**Mus musculus Als2 Alsin**

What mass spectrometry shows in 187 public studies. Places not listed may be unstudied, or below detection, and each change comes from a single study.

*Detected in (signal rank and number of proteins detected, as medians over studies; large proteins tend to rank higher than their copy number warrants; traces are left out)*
- MH22a cells; #1300 of 6300 (1 study)
- cortex; #1100 of 4200 (1 study)
- hepatocytes; #1600 of 7600 (3 studies, 570 to 3800)
- spermatogonia; #1400 of 5900 (2 studies, 1300 to 1500)
- cerebellum; #1800 of 6000 (7 studies, 680 to 2700)
- retina; #2000 of 5400 (4 studies, 1500 to 3500)
- B16 cells; #2100 of 5600 (1 study)
- thalamus; #2900 of 8800 (1 study)
- kidney; #2200 of 5100 (9 studies, middle half 2100 to 3500)
- nucleus pulposus; #2000 of 4300 (1 study)
- Purkinje cells; #1600 of 2600 (1 study)
- brain; #2500 of 6300 (22 studies, middle half 1900 to 3600)
- cancer-associated fibroblasts; #2400 of 5500 (1 study)
- spermatocytes; #2800 of 7000 (1 study)
- prefrontal cortex; #2700 of 6200 (3 studies, 2300 to 3100)
- liver; #2700 of 5600 (48 studies, middle half 1900 to 3400)
- cerebral cortex; #3000 of 6800 (7 studies, 1400 to 4800)
- B16-F10 cells; #3200 of 7400 (1 study)
- neural retina; #2900 of 6200 (2 studies, 2400 to 3400)
- cortical astrocytes; #3100 of 6500 (1 study)
- embryonic stem cells; #3200 of 6800 (6 studies, 2400 to 4200)
- liver sinusoidal endothelial cells; #3100 of 6500 (1 study)
- Hoxb8 progenitor cells; #2700 of 4800 (1 study)
- N9 microglia; #3100 of 6300 (1 study)
- hippocampus; #3000 of 5300 (18 studies, middle half 2500 to 3600)
- hippocampal neurons; #3500 of 7300 (2 studies, 2900 to 4100)
- dentate gyrus; #2800 of 4700 (1 study)
- sciatic nerve; #3500 of 7000 (3 studies, 3100 to 4300)
- B cells; #3500 of 7000 (2 studies, 3400 to 3600)
- cortical neurons; #3300 of 6000 (3 studies, 2900 to 3600)
- mast cells; #3500 of 6600 (1 study)
- peritoneal mast cells; #3000 of 4700 (1 study)
- NIH-3T3 cells; #3600 of 6800 (3 studies, 1700 to 4500)
- forebrain; #3800 of 7600 (1 study)
- hypothalamus; #3600 of 6700 (2 studies, 3000 to 4200)
- NSC-34 cells; #3600 of 6300 (1 study)
- dorsal root ganglion; #4000 of 7900 (3 studies, 2200 to 6700)
- mini-oocytes; #3500 of 6000 (1 study)
- BV-2 cells; #4100 of 8100 (1 study)
- naive CD4+ T cells; #3100 of 4500 (1 study)
- kidney tubules; #3800 of 6600 (1 study)
- glomeruli; #4600 of 9700 (1 study)
- cultured microglia; #3900 of 7000 (1 study)
- mIMCD3 cells; #3500 of 5400 (1 study)
- bone marrow-derived macrophages; #4300 of 7800 (1 study)
- frontal cortex; #3700 of 5400 (2 studies, 2900 to 4400)
- spinal cord neural stem cells; #3700 of 5400 (1 study)
- pancreatic islets; #4700 of 8400 (3 studies, 2900 to 4900)
- podocytes; #4400 of 7400 (1 study)
- CD8+ T cells; #4500 of 7700 (3 studies, 3600 to 4800)
- thymus; #4600 of 8000 (1 study)
- primary neurons; #5000 of 9200 (1 study)
- colon epithelial cells; #4600 of 7700 (1 study)
- CGR8 cells; #4000 of 6000 (1 study)
- muscle stem cells; #4300 of 6900 (1 study)
- blood progenitor cells; #4800 of 8300 (1 study)
- pancreas; #4800 of 7900 (1 study)
- embryonic fibroblasts; #4300 of 6500 (1 study)
- spinal cord stem cell cultures; #4800 of 7700 (1 study)
- subcutaneous adipose tissue; #5200 of 8700 (1 study)
- visceral adipose tissue; #5300 of 8700 (1 study)
- brain endothelial cells; #4800 of 7200 (1 study)
- embryo head; #4900 of 7400 (1 study)
- Hepa 1-6 cells; #5100 of 7800 (1 study)
- spleen; #5400 of 8400 (2 studies, 5000 to 5700)
- brown adipose tissue; #5200 of 7900 (1 study)
- testis; #5000 of 7200 (3 studies, 2100 to 5600)
- stomach; #5200 of 7700 (1 study)
- intestine; #5500 of 8000 (1 study)

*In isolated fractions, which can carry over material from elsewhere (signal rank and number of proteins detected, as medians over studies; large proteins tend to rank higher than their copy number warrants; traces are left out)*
- striatum, synaptosomes; #410 of 7800 (1 study)
- cerebral cortex, synaptoneurosomes; #1800 of 8600 (1 study)
- embryonic stem cells, chromatin; #1800 of 7900 (1 study)

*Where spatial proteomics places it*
- cytoplasm; liver

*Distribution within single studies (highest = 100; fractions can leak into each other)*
- liver 100, brain 65, kidney 46
- sciatic nerve 100, dorsal root ganglion 70, dorsal spinal cord 39, paw skin 22
- cerebellum 100, hippocampus 34, frontal cortex 31, septum 28, down to tectum 25

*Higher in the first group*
- activated vs naive [primary B cells from mouse lymph nodes]: 2.9× (n=3)
- anti-CD40 + IL-4 (40 h) vs naive [B cells purified from lymph nodes of adult C57BL/6 mice]: 2× (n=3)
- anti-IgM + anti-CD40 + IL-4 (40 h) vs naive [B cells purified from lymph nodes of adult C57BL/6 mice]: 1.8× (n=3)
- anti-IgM + IL-4 (40 h) vs naive [B cells purified from lymph nodes of adult C57BL/6 mice]: 2.2× (n=3)
- 4 weeks vs 1 week of age [liver of C57BL/6J mice]: 1.6× (n=10)
- 8F mini-oocytes (day 21) vs in vivo fully grown oocytes [oocyte-like cells (mini-oocytes) induced in culture from mouse embryonic stem cells vs fully grown oocytes collected from ovaries of mice]: 1.8× (n=3)
- round spermatids vs late diplotene spermatocytes [sorted male germ cells from mouse testis]: 4.4× (n=3)
- 4 weeks vs 1 week of age [spleen of C57BL/6J mice]: 1.5× (n=10)

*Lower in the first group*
- serum/LIF steady state vs 2iL ground state [mouse E14Tg2a embryonic stem cells]: quantified only in 2iL ground state (n=3)
- 96 h vs 0 h [mouse embryonic stem cell-derived gastruloids]: quantified only in 0 h (n=3)
- 120 h vs 0 h [mouse embryonic stem cell-derived gastruloids]: quantified only in 0 h (n=3)
- 30% caloric restriction vs ad libitum feeding, both with vehicle [kidney of adult male C57Bl6 mice]: quantified only in ad libitum (n=5)
- Slc6a6 (TauT) knockout vs wild type [Lin-negative leukemia stem cells sorted from spleens of leukemic mice]: 1.5× (n=5)
- CDAHFD vs regular chow [liver of mice]: 3× (n=6)
- advanced NASH (fibrotic) vs normal [liver of mice]: 1.7× (n=8)
- liver-specific Lonp1 knockout vs wild type [liver of mice]: 1.8× (n=3)
- high-fat diet vs low-fat diet [liver of mice]: 1.6× (n=5)
- high-fat diet vs normal chow diet [liver of mice]: 2× (n=8)
- Ndufs4 knockout vs non-targeting control [allograft tumors of mouse melanoma cells grown in C57BL/6 mice]: 1.3× (n=4)
- Mfn2 knockout vs control, at 8 weeks [YFP-high sorted Purkinje neurons of mice]: 1.8× (n=3)
- spared nerve injury vs sham surgery, 14 days after [sciatic nerve of 4-week-old male mice]: 1.5× (n=6)

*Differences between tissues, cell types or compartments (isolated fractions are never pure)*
- isolated brain endothelial cells vs full brain tissue [Mus musculus]: 28× lower (n=4)
- cerebellum vs frontal cortex [Mus musculus]: 3× higher (n=8)
- dorsal spinal cord vs dorsal root ganglia [Mus musculus]: 1.8× lower (n=6)
- kidney vs brain [Mus musculus]: 1.4× lower (n=2)
- kidney vs liver, ZT4 [Mus musculus nuclear extract]: 3.7× lower (n=3)
- kidney vs liver, ZT7 [Mus musculus nuclear extract]: 2.9× lower (n=3)
- liver vs brain [Mus musculus]: 1.5× higher (n=2)
- liver vs brain [Mus musculus]: 1.4× higher (n=2)
- lung vs liver, ZT7 [Mus musculus nuclear extract]: 5.6× lower (n=3)

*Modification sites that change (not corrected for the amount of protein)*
- S1329 phosphorylation (Q920R0): dexamethasone vs untreated, both insulin-stimulated [mouse 3T3-L1 adipocytes differentiated in culture]: 3.2× lower (n=4)
- S1329 phosphorylation (Q920R0): dexamethasone vs untreated, both unstimulated [mouse 3T3-L1 adipocytes differentiated in culture]: 5.1× lower (n=4)
- S1329 phosphorylation (Q920R0): quizartinib (24 h) vs untreated [mouse Ba/F3 cells expressing FLT3-ITD with the insertion in the juxtamembrane domain]: 2.1× higher (n=4)
- S1329 phosphorylation (Q920R0): 450 mOsm/l medium vs 350 mOsm/l control, both at 37 °C [quiescent primary lung fibroblasts from mice, grown to confluence in culture]: 1.5× lower (n=2)
- S1446 phosphorylation (Q920R0): norepinephrine (30 min) vs untreated [isolated pancreatic islets of mice]: 1.5× lower (n=3)
- S1454 phosphorylation (Q920R0): Fgfr2 lacking exon 18 overexpression vs GFP [mouse NMuMG mammary epithelial cells stably expressing the indicated construct]: 1.8× lower (n=4)
- S1458 phosphorylation (Q920R0): day 3 vs day 1 after plating, Erk1 R84H [mouse NIH3T3 cell clones stably expressing human Erk1]: 3.2× higher (n=3)
- S460 phosphorylation (Q920R0): dexamethasone vs untreated, both unstimulated [mouse 3T3-L1 adipocytes differentiated in culture]: 2.3× lower (n=4)
- S460 phosphorylation (Q920R0): 450 mOsm/l medium vs 350 mOsm/l control, both at 37 °C [quiescent primary lung fibroblasts from mice, grown to confluence in culture]: 1.3× higher (n=2)
- S477 phosphorylation (Q920R0): dexamethasone vs untreated, both insulin-stimulated [mouse 3T3-L1 adipocytes differentiated in culture]: 2.1× lower (n=4)
- S477 phosphorylation (Q920R0): antimycin A vs untreated, both insulin-stimulated [mouse 3T3-L1 adipocytes differentiated in culture]: 1.8× lower (n=4)
- S477 phosphorylation (Q920R0): dexamethasone vs untreated, both unstimulated [mouse 3T3-L1 adipocytes differentiated in culture]: 2.5× lower (n=4)
- S477 phosphorylation (Q920R0): JAK2 V617F vs wild-type JAK2, both untreated [mouse Ba/F3 pro-B cells expressing JAK2]: 1.9× higher (n=4)
- S477 phosphorylation (Q920R0): ruxolitinib and EPO vs EPO alone, wild-type JAK2 [mouse Ba/F3 pro-B cells expressing JAK2]: 1.8× higher (n=4)
- S477 phosphorylation (Q920R0): quizartinib (24 h) vs untreated [mouse Ba/F3 cells expressing FLT3-ITD with the insertion in the juxtamembrane domain]: 1.6× higher (n=4)
- S477 phosphorylation (Q920R0): 72 h of epiblast-like cell induction vs untreated [mouse embryonic stem cells (E14TG2a) differentiated towards epiblast-like cells]: 3.8× lower (n=4)
- S477 and/or S486 phosphorylation (Q920R0): 450 mOsm/l medium vs 350 mOsm/l control, both at 37 °C [quiescent primary lung fibroblasts from mice, grown to confluence in culture]: 1.4× higher (n=2)
- S486 phosphorylation (Q920R0): dexamethasone vs untreated, both insulin-stimulated [mouse 3T3-L1 adipocytes differentiated in culture]: 2.1× lower (n=4)
- S486 phosphorylation (Q920R0): antimycin A vs untreated, both insulin-stimulated [mouse 3T3-L1 adipocytes differentiated in culture]: 1.7× lower (n=4)
- S486 phosphorylation (Q920R0): dexamethasone vs untreated, both unstimulated [mouse 3T3-L1 adipocytes differentiated in culture]: 2.2× lower (n=4)
- S486 phosphorylation (Q920R0): JAK2 V617F vs wild-type JAK2, both untreated [mouse Ba/F3 pro-B cells expressing JAK2]: 2.1× higher (n=4)
- S486 phosphorylation (Q920R0): ruxolitinib and EPO vs EPO alone, wild-type JAK2 [mouse Ba/F3 pro-B cells expressing JAK2]: 1.7× higher (n=4)
- S486 phosphorylation (Q920R0): 72 h of epiblast-like cell induction vs untreated [mouse embryonic stem cells (E14TG2a) differentiated towards epiblast-like cells]: 3.1× lower (n=4)
- S8 phosphorylation (Q920R0): pilocarpine-induced status epilepticus vs mock treatment, both 24 h after, diazepam given to both [hippocampus of adult male C57BL/6N mice]: 1.4× higher (n=4)
- T1466 phosphorylation (Q920R0): insulin (100 nM, 10 min) vs no insulin, in MPQ-treated cells [mouse 3T3-L1 adipocytes differentiated in culture]: quantified only in MPQ insulin (n=4)
- T9 phosphorylation (Q920R0): pilocarpine-induced status epilepticus vs mock treatment, both 4 h after, diazepam given to both [hippocampus of adult male C57BL/6N mice]: 1.8× higher (n=4)